## PRMT3 – Protein arginine methyltransferase 3, Sus scrofa [I3LPU5]

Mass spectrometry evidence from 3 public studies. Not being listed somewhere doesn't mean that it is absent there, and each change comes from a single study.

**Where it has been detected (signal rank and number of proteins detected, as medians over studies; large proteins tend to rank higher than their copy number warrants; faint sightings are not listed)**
- lung [#410 of 6100 (1 study)]
- pancreatic ductal organoids [#2500 of 8300 (1 study)]
- pancreas [#3100 of 6900 (1 study)]